# MG O-18:3

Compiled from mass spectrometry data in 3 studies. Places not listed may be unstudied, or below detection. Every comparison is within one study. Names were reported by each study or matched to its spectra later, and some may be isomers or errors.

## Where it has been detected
• frontal cortex (Homo sapiens)  1 study
• epididymal adipose tissue (Mus musculus)  1 study
• skeletal muscle (Mus musculus)  1 study

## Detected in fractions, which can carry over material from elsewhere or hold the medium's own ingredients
• frontal cortex, extracellular vesicles (Homo sapiens)  1 study